FUS – RNA-binding protein FUS, Bos taurus

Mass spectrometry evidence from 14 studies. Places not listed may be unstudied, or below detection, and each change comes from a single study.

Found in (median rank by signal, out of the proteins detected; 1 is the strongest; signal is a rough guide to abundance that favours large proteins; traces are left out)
- testis — no. 180 of 4400 (1 study)
- granulosa cells — no. 380 of 4100 (1 study)
- cumulus cells — no. 270 of 2100 (1 study)
- anterior pituitary — no. 410 of 3800 (1 study)
- MDBK cells (Bos taurus with Caprine alphaherpesvirus 1) — no. 440 of 3100 (1 study)
- MDBK cells — no. 450 of 3100 (1 study)
- myoblasts — no. 710 of 4800 (1 study)
- corpus luteum — no. 570 of 1700 (1 study)
- blastocyst — no. 690 of 2200 (2 studies, 480 to 900)
- endometrial epithelial cells — no. 640 of 1700 (1 study)
- peripheral blood lymphocytes — no. 680 of 1900 (1 study)
- rumen epithelium — no. 1000 of 3000 (1 study)
- arcuate nucleus — no. 1300 of 4300 (1 study)
- kidney — no. 3400 of 5200 (1 study)

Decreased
- conventional differentiation medium vs undifferentiated myoblasts in myoblast medium, in primary bovine myoblast lines derived from skeletal muscle and expanded in culture: 1.6x (n=2)